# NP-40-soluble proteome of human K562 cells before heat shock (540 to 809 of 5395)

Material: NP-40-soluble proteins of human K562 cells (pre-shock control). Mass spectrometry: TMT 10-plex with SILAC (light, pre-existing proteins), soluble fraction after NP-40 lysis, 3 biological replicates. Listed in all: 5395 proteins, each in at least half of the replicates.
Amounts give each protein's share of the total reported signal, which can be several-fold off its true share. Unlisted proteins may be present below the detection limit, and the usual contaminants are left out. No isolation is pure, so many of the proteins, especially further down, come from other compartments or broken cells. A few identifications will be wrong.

| gene | description | share (%) | seen in | known location |
| --- | --- | --- | --- | --- |
| SERPINH1 | Serpin H1 | 0.045 | 3/3 | endoplasmic reticulum |
| PRKCSH | Glucosidase 2 subunit beta | 0.045 | 3/3 |  |
| PCM1 | Pericentriolar material 1 protein | 0.045 | 3/3 | cytoplasm and cytoskeleton |
| PKP3 | Plakophilin-3 | 0.045 | 3/3 | nucleus and cell junction |
| FDPS | Farnesyl pyrophosphate synthase | 0.044 | 3/3 | cytoplasm |
| GSPT1 | Eukaryotic peptide chain release factor GTP-binding subunit ERF3A | 0.044 | 3/3 |  |
| MAPK1 | Mitogen-activated protein kinase 1 | 0.044 | 3/3 | cytoplasm and cytoskeleton |
| RNPEP | Aminopeptidase B | 0.044 | 3/3 | secreted |
| SEPTIN9 | Septin-9 | 0.044 | 3/3 | cytoplasm and cytoskeleton |
| CDK1 | Cell division cycle 2, G1 to S and G2 to M, isoform CRA_a | 0.044 | 3/3 |  |
| NANS | N-acetylneuraminate-9-phosphate synthase | 0.044 | 3/3 |  |
| EPB41L2 | Band 4.1-like protein 2 | 0.044 | 3/3 |  |
| LASP1 | LIM and SH3 domain protein 1 | 0.044 | 3/3 | cytoplasm and cell cortex |
| SF3A3 | Splicing factor 3A subunit 3 | 0.044 | 3/3 | nucleus |
| FEN1 | Flap endonuclease 1 | 0.044 | 3/3 | nucleus and nucleolus |
| MIA3 | Transport and Golgi organization protein 1 homolog | 0.044 | 3/3 | endoplasmic reticulum |
| ILF2 | Interleukin enhancer-binding factor 2 | 0.044 | 3/3 |  |
| ANXA11 | Annexin A11 | 0.043 | 3/3 | cytoplasm and melanosome |
| TXN | Thioredoxin | 0.043 | 3/3 | nucleus and cytoplasm |
| SSBP1 | Single-stranded DNA-binding protein, mitochondrial | 0.043 | 3/3 | mitochondrion |
| SMARCA5 | SWI/SNF-related matrix-associated actin-dependent regulator of chromatin subfamily A member 5 | 0.043 | 3/3 | nucleus and chromosome |
| UTP20 | Small subunit processome component 20 homolog | 0.043 | 3/3 | nucleus and nucleolus |
| HDGF | Hepatoma-derived growth factor | 0.043 | 3/3 | nucleus and cytoplasm |
| SRRM2 | Serine/arginine repetitive matrix protein 2 | 0.043 | 3/3 | nucleus |
| UBAP2L | Ubiquitin-associated protein 2-like | 0.043 | 3/3 |  |
| CCAR2 | Cell cycle and apoptosis regulator protein 2 | 0.043 | 3/3 |  |
| USP9X | Ubiquitin carboxyl-terminal hydrolase 9X | 0.043 | 3/3 | cytoplasm and cytosol |
| HTATIP2 | Protein HTATIP2 | 0.043 | 3/3 | cytoplasm |
| VAPA | Vesicle-associated membrane protein-associated protein A | 0.043 | 3/3 | endoplasmic reticulum and cell membrane |
| TGM2 | Protein-glutamine gamma-glutamyltransferase 2 | 0.043 | 3/3 | cytoplasm and cytosol |
| HAT1 | Histone acetyltransferase type B catalytic subunit | 0.043 | 3/3 | nucleus and mitochondrion |
| ATP5PB | ATP synthase peripheral stalk subunit b, mitochondrial | 0.043 | 3/3 | mitochondrion |
| PLK1 | Serine/threonine-protein kinase PLK1 | 0.043 | 3/3 | nucleus and chromosome |
| HNRNPH3 | Heterogeneous nuclear ribonucleoprotein H3 | 0.043 | 3/3 | nucleus |
| BLVRB | Flavin reductase (NADPH) | 0.043 | 3/3 | cytoplasm |
| PRPF40A | Pre-mRNA-processing factor 40 homolog A | 0.043 | 3/3 | nucleus |
| QARS1 | Glutamine--tRNA ligase | 0.043 | 2/3 | cytoplasm and cytosol |
| PSMB7 | Proteasome subunit beta type-7 | 0.042 | 3/3 | cytoplasm and nucleus |
| AP1G1 | AP-1 complex subunit gamma-1 | 0.042 | 3/3 | Golgi and cytoplasmic vesicle |
| PFKP | ATP-dependent 6-phosphofructokinase, platelet type | 0.042 | 3/3 | cytoplasm |
| RPS20 | Small ribosomal subunit protein uS10 | 0.042 | 3/3 | cytoplasm |
| SUPT6H | Transcription elongation factor SPT6 | 0.042 | 3/3 | nucleus |
| APRT | Adenine phosphoribosyltransferase | 0.042 | 3/3 | cytoplasm |
| ASH2L | Set1/Ash2 histone methyltransferase complex subunit ASH2 | 0.042 | 3/3 |  |
| EIF3H | Eukaryotic translation initiation factor 3 subunit H | 0.042 | 3/3 |  |
| ATXN2L | Ataxin-2-like protein | 0.042 | 3/3 | membrane and cytoplasm |
| RPS6 | Small ribosomal subunit protein eS6 | 0.042 | 3/3 | cytoplasm and nucleus |
| RPS5 | 40S ribosomal protein S5 | 0.042 | 3/3 |  |
| DNAJC2 | DnaJ homolog subfamily C member 2 | 0.042 | 3/3 | nucleus and cytoplasm |
| DDX42 | ATP-dependent RNA helicase DDX42 | 0.042 | 3/3 | cytoplasm and nucleus |
| USP10 | Ubiquitin carboxyl-terminal hydrolase 10 | 0.041 | 3/3 | cytoplasm and nucleus |
| PCBP1 | Poly(rC)-binding protein 1 | 0.041 | 3/3 | nucleus and cytoplasm |
| ETF1 | Eukaryotic peptide chain release factor subunit 1 | 0.041 | 3/3 | cytoplasm |
| GLOD4 | Glyoxalase domain-containing protein 4 | 0.041 | 3/3 |  |
| PUS7 | Pseudouridylate synthase 7 homolog | 0.041 | 3/3 | nucleus |
| ACADVL | Very long-chain specific acyl-CoA dehydrogenase, mitochondrial | 0.041 | 3/3 | mitochondrion |
| AKR1A1 | Aldo-keto reductase family 1 member A1 | 0.041 | 3/3 | cytoplasm and cytosol |
| DDOST | Dolichyl-diphosphooligosaccharide--protein glycosyltransferase 48 kDa subunit | 0.041 | 3/3 |  |
| SRSF7 | Serine/arginine-rich-splicing factor 7 | 0.041 | 3/3 |  |
| PSME3 | Proteasome activator complex subunit 3 | 0.041 | 3/3 |  |
| RPL4 | Large ribosomal subunit protein uL4 | 0.04 | 3/3 | cytoplasm |
| FUS | RNA-binding protein FUS | 0.04 | 3/3 |  |
| ADSS2 | Adenylosuccinate synthetase isozyme 2 | 0.04 | 3/3 | cytoplasm and mitochondrion |
| SPAG9 | C-Jun-amino-terminal kinase-interacting protein 4 | 0.04 | 3/3 | cytoplasm and perinuclear region |
| ANP32B | Acidic leucine-rich nuclear phosphoprotein 32 family member B | 0.04 | 3/3 | nucleus and cytoplasm |
| SYMPK | Symplekin | 0.04 | 3/3 | cytoplasm and cytoskeleton |
| AP2M1 | AP-2 complex subunit mu | 0.04 | 3/3 |  |
| RPS4X | Small ribosomal subunit protein eS4, X isoform | 0.04 | 3/3 | cytoplasm and nucleus |
| DNAJA2 | DnaJ homolog subfamily A member 2 | 0.04 | 3/3 | membrane |
| RPS10 | Small ribosomal subunit protein eS10 | 0.04 | 3/3 | cytoplasm and nucleus |
| SEC24C | Protein transport protein Sec24C | 0.04 | 3/3 |  |
| DOCK11 | Dedicator of cytokinesis protein 11 | 0.04 | 3/3 |  |
| RBM39 | RNA-binding protein 39 | 0.04 | 3/3 | nucleus |
| PRRC2A | Protein PRRC2A | 0.04 | 3/3 | cytoplasm and nucleus |
| RPAP3 | RNA polymerase II-associated protein 3 | 0.04 | 3/3 |  |
| PTGES3 | Prostaglandin E synthase 3 | 0.04 | 3/3 | cytoplasm |
| ANXA7 | Annexin A7 | 0.04 | 3/3 |  |
| KIF2A | Kinesin-like protein KIF2A | 0.04 | 3/3 | cytoplasm and cytoskeleton |
| RPL10A | Large ribosomal subunit protein uL1 | 0.04 | 3/3 | cytoplasm |
| CLIP1 | CAP-Gly domain-containing linker protein 1 | 0.039 | 3/3 | cytoplasm and cytoskeleton |
| DYNC1LI1 | Cytoplasmic dynein 1 light intermediate chain 1 | 0.039 | 3/3 | cytoplasm and chromosome |
| BTK | Tyrosine-protein kinase BTK | 0.039 | 3/3 | cytoplasm and cell membrane |
| ARFGAP2 | ADP-ribosylation factor GTPase-activating protein 2 | 0.039 | 3/3 |  |
| SART3 | Squamous cell carcinoma antigen recognized by T-cells 3 | 0.039 | 3/3 |  |
| EHD1 | EH domain-containing protein 1 | 0.039 | 3/3 |  |
| LMNB2 | Lamin B2, isoform CRA_a | 0.039 | 3/3 |  |
| DNAJC8 | DnaJ homolog subfamily C member 8 | 0.039 | 3/3 | nucleus |
| NAP1L1 | Nucleosome assembly protein 1-like 1 | 0.039 | 3/3 |  |
| GPS1 | COP9 signalosome complex subunit 1 | 0.039 | 3/3 |  |
| VDAC3 | Non-selective voltage-gated ion channel VDAC3 | 0.039 | 3/3 | mitochondrion and membrane |
| NUP153 | Nuclear pore complex protein Nup153 | 0.039 | 3/3 | nucleus and nuclear pore complex |
| PSMD8 | 26S proteasome non-ATPase regulatory subunit 8 | 0.039 | 3/3 |  |
| EEF1B2 | Elongation factor 1-beta | 0.039 | 3/3 |  |
| TAGLN2 | Transgelin-2 | 0.039 | 3/3 |  |
| ROCK2 | Rho-associated protein kinase 2 | 0.039 | 3/3 | cytoplasm and cell membrane |
| DPP3 | Dipeptidyl peptidase 3 | 0.039 | 3/3 | cytoplasm and cytosol |
| PTPN1 | Tyrosine-protein phosphatase non-receptor type 1 | 0.039 | 3/3 | endoplasmic reticulum |
| PTPRC | Receptor-type tyrosine-protein phosphatase C | 0.039 | 3/3 | cell membrane and membrane raft |
| CRYZ | Quinone oxidoreductase | 0.039 | 3/3 | cytoplasm |
| ACSL3 | Fatty acid CoA ligase Acsl3 | 0.038 | 3/3 | mitochondrion and peroxisome |
| ADSL | Adenylosuccinate lyase | 0.038 | 3/3 |  |
| ACOT7 | Cytosolic acyl coenzyme A thioester hydrolase | 0.038 | 3/3 | cytoplasm and cytosol |
| CTPS1 | CTP synthase 1 | 0.038 | 3/3 | cytoplasm and cytosol |
| CUL2 | Cullin-2 | 0.038 | 3/3 |  |
| LGALS1 | Galectin-1 | 0.038 | 3/3 | secreted and extracellular space |
| PITRM1 | Presequence protease, mitochondrial | 0.038 | 3/3 | mitochondrion |
| P0DN76 | Splicing factor U2AF 35 kDa subunit-like protein | 0.038 | 3/3 |  |
| IDH3A | Isocitrate dehydrogenase | 0.038 | 3/3 |  |
| PAK2 | Serine/threonine-protein kinase PAK 2 | 0.038 | 3/3 | cytoplasm and nucleus |
| GLRX3 | Glutaredoxin-3 | 0.038 | 3/3 | cytoplasm and cytosol |
| SET | Protein SET | 0.038 | 3/3 | cytoplasm and cytosol |
| HSPA14 | Heat shock 70 kDa protein 14 | 0.038 | 3/3 | cytoplasm and cytosol |
| UBE3A | Ubiquitin-protein ligase E3A | 0.038 | 3/3 | cytoplasm and nucleus |
| CNN2 | Calponin | 0.038 | 3/3 |  |
| SMARCC1 | SWI/SNF complex subunit SMARCC1 | 0.038 | 3/3 | nucleus and cytoplasm |
| TES | Testin | 0.038 | 3/3 | cytoplasm and cell junction |
| TRRAP | Transformation/transcription domain-associated protein | 0.038 | 3/3 |  |
| MPP1 | 55 kDa erythrocyte membrane protein | 0.038 | 3/3 | cell membrane and cell projection |
| UGGT1 | UDP-glucose:glycoprotein glucosyltransferase 1 | 0.038 | 3/3 | endoplasmic reticulum |
| DHX16 | Pre-mRNA-splicing factor ATP-dependent RNA helicase DHX16 | 0.038 | 3/3 | nucleus and nucleoplasm |
| OGT | UDP-N-acetylglucosamine--peptide N-acetylglucosaminyltransferase 110 kDa subunit | 0.037 | 3/3 | nucleus and cytoplasm |
| CORO1B | Coronin-1B | 0.037 | 3/3 | cytoplasm and cytoskeleton |
| ACTN1 | Alpha-actinin-1 | 0.037 | 3/3 | cytoplasm and cytoskeleton |
| IPO7 | Importin-7 | 0.037 | 3/3 | cytoplasm and nucleus |
| STUB1 | E3 ubiquitin-protein ligase CHIP | 0.037 | 3/3 | cytoplasm and nucleus |
| EMC1 | ER membrane protein complex subunit 1 | 0.037 | 3/3 | endoplasmic reticulum |
| RNMT | mRNA cap guanine-N(7) methyltransferase | 0.037 | 3/3 | nucleus |
| ETFB | Electron transfer flavoprotein subunit beta | 0.037 | 3/3 | mitochondrion |
| LTA4H | Leukotriene A-4 hydrolase | 0.037 | 3/3 | cytoplasm |
| UFL1 | E3 UFM1-protein ligase 1 | 0.037 | 3/3 | endoplasmic reticulum and cytoplasm |
| BLMH | Bleomycin hydrolase | 0.037 | 3/3 | cytoplasm and cytoplasmic granule |
| TNPO3 | Transportin-3 | 0.037 | 3/3 | nucleus and cytoplasm |
| EIF3M | Eukaryotic translation initiation factor 3 subunit M | 0.037 | 3/3 | cytoplasm |
| TTLL12 | Tubulin--tyrosine ligase-like protein 12 | 0.037 | 3/3 | cytoplasm and midbody |
| TRIM25 | E3 ubiquitin/ISG15 ligase TRIM25 | 0.037 | 3/3 | cytoplasm and stress granule |
| HNRNPA0 | Heterogeneous nuclear ribonucleoprotein A0 | 0.037 | 3/3 | nucleus |
| SUPT16H | FACT complex subunit SPT16 | 0.037 | 3/3 | nucleus and chromosome |
| RBBP4 | Histone-binding protein RBBP4 | 0.037 | 3/3 | nucleus and chromosome |
| SRPRB | Signal recognition particle receptor subunit beta | 0.037 | 3/3 | endoplasmic reticulum |
| MAP1A | Microtubule-associated protein 1A | 0.037 | 3/3 |  |
| RPL3 | Large ribosomal subunit protein uL3 | 0.036 | 3/3 | nucleus and nucleolus |
| SLC1A5 | Neutral amino acid transporter B(0) | 0.036 | 3/3 | cell membrane and melanosome |
| RPL10 | Large ribosomal subunit protein uL16 | 0.036 | 3/3 | cytoplasm |
| FLOT2 | Flotillin-2 | 0.036 | 3/3 |  |
| HNRNPDL | Heterogeneous nuclear ribonucleoprotein D-like | 0.036 | 3/3 | nucleus and cytoplasm |
| ALDOC | Fructose-bisphosphate aldolase C | 0.036 | 3/3 |  |
| IPO4 | Importin-4 | 0.036 | 3/3 | cytoplasm and nucleus |
| PCMT1 | Protein-L-isoaspartate O-methyltransferase | 0.036 | 3/3 |  |
| CDC73 | Parafibromin | 0.036 | 3/3 | nucleus |
| SMU1 | WD40 repeat-containing protein SMU1 | 0.036 | 3/3 | cytoplasm and nucleus |
| DARS2 | Aspartate--tRNA ligase, mitochondrial | 0.036 | 3/3 | mitochondrion |
| AHSA1 | Activator of 90 kDa heat shock protein ATPase homolog 1 | 0.036 | 3/3 | cytoplasm and cytosol |
| SUB1 | Activated RNA polymerase II transcriptional coactivator p15 | 0.036 | 3/3 | nucleus |
| NSFL1C | NSFL1 cofactor p47 | 0.036 | 3/3 | nucleus and Golgi |
| HEATR1 | HEAT repeat-containing protein 1 | 0.036 | 3/3 | nucleus and nucleolus |
| TYMS | Thymidylate synthase | 0.036 | 3/3 | nucleus and cytoplasm |
| PKN1 | Serine/threonine-protein kinase N1 | 0.036 | 3/3 | cytoplasm and nucleus |
| HK2 | Hexokinase-2 | 0.036 | 3/3 | mitochondrion and cytoplasm |
| SF1 | Splicing factor 1 | 0.036 | 3/3 |  |
| NUP160 | Nuclear pore complex protein Nup160 | 0.036 | 3/3 | nucleus and nuclear pore complex |
| STRAP | Serine-threonine kinase receptor-associated protein | 0.035 | 3/3 | cytoplasm and nucleus |
| LUC7L2 | Putative RNA-binding protein Luc7-like 2 | 0.035 | 3/3 | nucleus and nucleoplasm |
| TSR1 | Pre-rRNA-processing protein TSR1 homolog | 0.035 | 3/3 | nucleus and nucleolus |
| FLOT1 | Flotillin-1 | 0.035 | 3/3 |  |
| FHL3 | Four and a half LIM domains protein 3 | 0.035 | 3/3 | nucleus and cytoplasm |
| KIF15 | Kinesin-like protein KIF15 | 0.035 | 3/3 | cytoplasm and cytoskeleton |
| SAMM50 | Sorting and assembly machinery component 50 homolog | 0.035 | 3/3 | mitochondrion and cytoplasm |
| SEPT7 | Septin-7 | 0.035 | 3/3 |  |
| ERP29 | Endoplasmic reticulum resident protein 29 | 0.035 | 3/3 | endoplasmic reticulum and melanosome |
| RPL7 | Large ribosomal subunit protein uL30 | 0.035 | 3/3 | cytoplasm |
| ACTR2 | Actin-related protein 2 | 0.035 | 3/3 | cytoplasm and cytoskeleton |
| RPS18 | Small ribosomal subunit protein uS13 | 0.035 | 3/3 | cytoplasm |
| SNW1 | SNW domain-containing protein 1 | 0.035 | 3/3 | nucleus |
| ERP44 | Endoplasmic reticulum resident protein 44 | 0.035 | 3/3 | endoplasmic reticulum |
| PTPN11 | Tyrosine-protein phosphatase non-receptor type 11 | 0.035 | 3/3 | cytoplasm and nucleus |
| PSMB3 | Proteasome subunit beta type-3 | 0.035 | 3/3 | cytoplasm and nucleus |
| RBM17 | Splicing factor 45 | 0.035 | 3/3 | nucleus |
| EXOSC10 | Exosome complex component 10 | 0.035 | 3/3 | cytoplasm and nucleus |
| KRT19 | Keratin, type I cytoskeletal 19 | 0.035 | 3/3 |  |
| PBK | Lymphokine-activated killer T-cell-originated protein kinase | 0.035 | 3/3 |  |
| DOCK8 | Dedicator of cytokinesis protein 8 | 0.035 | 3/3 | cytoplasm and cell membrane |
| FANCI | Fanconi anemia group I protein | 0.035 | 3/3 | nucleus and cytoplasm |
| ALDH9A1 | 4-trimethylaminobutyraldehyde dehydrogenase | 0.035 | 3/3 | cytoplasm and cytosol |
| MOV10 | Helicase MOV-10 | 0.035 | 3/3 | cytoplasm and p-body |
| TTC27 | Tetratricopeptide repeat protein 27 | 0.035 | 3/3 |  |
| TRA2B | Transformer-2 protein homolog beta | 0.035 | 3/3 | nucleus |
| OPLAH | 5-oxoprolinase | 0.035 | 3/3 | cytoplasm and cytosol |
| OSBP | Oxysterol-binding protein 1 | 0.035 | 3/3 | cytoplasm and cytosol |
| NUP133 | Nuclear pore complex protein Nup133 | 0.035 | 3/3 | nucleus and nuclear pore complex |
| PDLIM1 | PDZ and LIM domain protein 1 | 0.035 | 3/3 | cytoplasm and cytoskeleton |
| USP5 | Ubiquitin carboxyl-terminal hydrolase 5 | 0.035 | 3/3 | cytoplasm and stress granule |
| CTNND1 | Catenin delta-1 | 0.035 | 3/3 |  |
| UCHL5 | Ubiquitin carboxyl-terminal hydrolase isozyme L5 | 0.035 | 3/3 | cytoplasm and nucleus |
| DNAJC11 | DnaJ homolog subfamily C member 11 | 0.034 | 3/3 | mitochondrion |
| HNRNPAB | Heterogeneous nuclear ribonucleoprotein A/B | 0.034 | 3/3 | nucleus and cytoplasm |
| AP3B1 | AP-3 complex subunit beta-1 | 0.034 | 3/3 | cytoplasmic vesicle and clathrin-coated vesicle membrane |
| SLC25A13 | Electrogenic aspartate/glutamate antiporter SLC25A13, mitochondrial | 0.034 | 3/3 | mitochondrion |
| SACM1L | Phosphatidylinositol-3-phosphatase SAC1 | 0.034 | 3/3 | endoplasmic reticulum and Golgi |
| PPIP5K2 | Inositol hexakisphosphate and diphosphoinositol-pentakisphosphate kinase 2 | 0.034 | 3/3 |  |
| NCAPH | Condensin complex subunit 2 | 0.034 | 3/3 | nucleus and cytoplasm |
| NAP1L4 | Nucleosome assembly protein 1-like 4 | 0.034 | 3/3 | nucleus and cytoplasm |
| ATXN2 | Ataxin-2 | 0.034 | 3/3 |  |
| BCLAF1 | Bcl-2-associated transcription factor 1 | 0.034 | 3/3 |  |
| PSMD7 | 26S proteasome non-ATPase regulatory subunit 7 | 0.034 | 3/3 |  |
| RPS9 | 40S ribosomal protein S9 | 0.034 | 3/3 |  |
| HDAC1 | Histone deacetylase 1 | 0.034 | 3/3 | nucleus |
| SLC25A5 | ADP/ATP translocase 2 | 0.034 | 3/3 | mitochondrion and membrane |
| PRPF4 | U4/U6 small nuclear ribonucleoprotein Prp4 | 0.034 | 3/3 | nucleus |
| COTL1 | Coactosin-like protein | 0.034 | 3/3 | cytoplasm and cytoskeleton |
| EIF2B1 | Translation initiation factor eIF2B subunit alpha | 0.034 | 3/3 | cytoplasm and cytosol |
| C9orf78 | Splicing factor C9orf78 | 0.034 | 3/3 | nucleus and chromosome |
| PREP | Prolyl endopeptidase | 0.034 | 3/3 | cytoplasm |
| ACO1 | Cytoplasmic aconitate hydratase | 0.034 | 3/3 | cytoplasm and cytosol |
| BIRC6 | Dual E2 ubiquitin-conjugating enzyme/E3 ubiquitin-protein ligase BIRC6 | 0.034 | 3/3 | Golgi and endosome |
| NCAPG | Condensin complex subunit 3 | 0.034 | 3/3 | nucleus and cytoplasm |
| SRP72 | Signal recognition particle subunit SRP72 | 0.034 | 3/3 | cytoplasm and endoplasmic reticulum |
| YWHAH | 14-3-3 protein eta | 0.033 | 3/3 |  |
| SMS | Spermine synthase | 0.033 | 3/3 |  |
| ECH1 | Delta(3,5)-Delta(2,4)-dienoyl-CoA isomerase, mitochondrial | 0.033 | 3/3 | mitochondrion and peroxisome |
| CNP | 2',3'-cyclic-nucleotide 3'-phosphodiesterase | 0.033 | 3/3 | membrane and melanosome |
| TPX2 | Targeting protein for Xklp2 | 0.033 | 3/3 | nucleus and cytoplasm |
| HMMR | Hyaluronan mediated motility receptor | 0.033 | 3/3 | cell surface and cytoplasm |
| SNRPD2 | Small nuclear ribonucleoprotein Sm D2 | 0.033 | 3/3 |  |
| AGL | Glycogen debranching enzyme | 0.033 | 3/3 | cytoplasm |
| RPS12 | Small ribosomal subunit protein eS12 | 0.033 | 3/3 | cytoplasm and nucleus |
| STT3A | Dolichyl-diphosphooligosaccharide--protein glycosyltransferase subunit STT3A | 0.033 | 3/3 | endoplasmic reticulum |
| HTATSF1 | 17S U2 SnRNP complex component HTATSF1 | 0.033 | 3/3 | nucleus and chromosome |
| PSMA5 | Proteasome subunit alpha type-5 | 0.033 | 3/3 | cytoplasm and nucleus |
| ZNF638 | Zinc finger protein 638 | 0.033 | 3/3 | nucleus |
| SCAF11 | Protein SCAF11 | 0.033 | 3/3 |  |
| SARS | Serine--tRNA ligase, cytoplasmic | 0.033 | 2/3 |  |
| PCK2 | Phosphoenolpyruvate carboxykinase | 0.033 | 3/3 |  |
| FKBP8 | Peptidyl-prolyl cis-trans isomerase FKBP8 | 0.033 | 3/3 | mitochondrion |
| DIS3 | Exosome complex exonuclease RRP44 | 0.033 | 3/3 | cytoplasm and nucleus |
| FAF1 | FAS-associated factor 1 | 0.033 | 3/3 | nucleus |
| RTF1 | RNA polymerase-associated protein RTF1 homolog | 0.033 | 3/3 | nucleus and nucleoplasm |
| SARNP | SAP domain-containing ribonucleoprotein | 0.033 | 3/3 | nucleus |
| HINT1 | Adenosine 5'-monophosphoramidase HINT1 | 0.033 | 3/3 | cytoplasm and nucleus |
| SNRPA | U1 small nuclear ribonucleoprotein A | 0.033 | 3/3 | nucleus |
| COX4I1 | Cytochrome c oxidase subunit 4 isoform 1, mitochondrial | 0.033 | 3/3 | mitochondrion |
| ANKHD1 | Ankyrin repeat and KH domain-containing protein 1 | 0.033 | 3/3 |  |
| DDX6 | Probable ATP-dependent RNA helicase DDX6 | 0.032 | 3/3 | cytoplasm and p-body |
| HMGB2 | High mobility group protein B2 | 0.032 | 3/3 | nucleus and chromosome |
| HGS | Hepatocyte growth factor-regulated tyrosine kinase substrate | 0.032 | 3/3 | cytoplasm and early endosome membrane |
| UROD | Uroporphyrinogen decarboxylase | 0.032 | 3/3 | cytoplasm and cytosol |
| HMGB1 | High mobility group protein B1 | 0.032 | 3/3 | nucleus and chromosome |
| UBAC1 | Ubiquitin-associated domain-containing protein 1 | 0.032 | 3/3 | cytoplasm |
| USP39 | U4/U6.U5 tri-snRNP-associated protein 2 | 0.032 | 3/3 |  |
| PNN | Pinin | 0.032 | 3/3 | nucleus and cell junction |
| ANLN | Anillin | 0.032 | 3/3 | nucleus and cytoplasm |
| USP24 | Ubiquitin carboxyl-terminal hydrolase 24 | 0.032 | 3/3 |  |
| PSME1 | Proteasome activator complex subunit 1 | 0.032 | 3/3 |  |
| NUDT21 | Cleavage and polyadenylation specificity factor subunit 5 | 0.032 | 3/3 | nucleus and cytoplasm |
| EIF2B3 | Translation initiation factor eIF2B subunit gamma | 0.032 | 3/3 | cytoplasm and cytosol |
| GRPEL1 | GrpE protein homolog 1, mitochondrial | 0.032 | 3/3 | mitochondrion |
| NBAS | NBAS subunit of NRZ tethering complex | 0.032 | 3/3 | cytoplasm and endoplasmic reticulum |
| LIG1 | DNA ligase 1 | 0.032 | 3/3 | nucleus |
| SMARCA4 | SWI/SNF-related matrix-associated actin-dependent regulator of chromatin subfamily A member 4 | 0.032 | 3/3 | nucleus |
| BAG2 | BAG family molecular chaperone regulator 2 | 0.032 | 3/3 |  |
| TUBB | Tubulin beta chain | 0.032 | 3/3 | cytoplasm and cytoskeleton |
| TIMM50 | Mitochondrial import inner membrane translocase subunit TIM50 | 0.032 | 3/3 | mitochondrion and nucleus |
| PPIH | Peptidyl-prolyl cis-trans isomerase H | 0.032 | 3/3 | nucleus and cytoplasm |
| RAB7A | Ras-related protein Rab-7a | 0.032 | 3/3 | cytoplasmic vesicle and phagosome membrane |
| SH3GL1 | Endophilin-A2 | 0.032 | 3/3 | cytoplasm and early endosome membrane |
| G3BP1 | Ras GTPase-activating protein-binding protein 1 | 0.032 | 3/3 | cytoplasm and cytosol |
| RTRAF | RNA transcription, translation and transport factor protein | 0.032 | 3/3 | nucleus and cytoplasm |
| SAFB2 | Scaffold attachment factor B2 | 0.032 | 3/3 | cytoplasm and nucleus |
| PRKCB | Protein kinase C beta type | 0.032 | 3/3 | cytoplasm and nucleus |
| COPS2 | COP9 signalosome complex subunit 2 | 0.032 | 3/3 | cytoplasm and nucleus |
| TXLNG | Gamma-taxilin | 0.031 | 3/3 | nucleus and cytoplasm |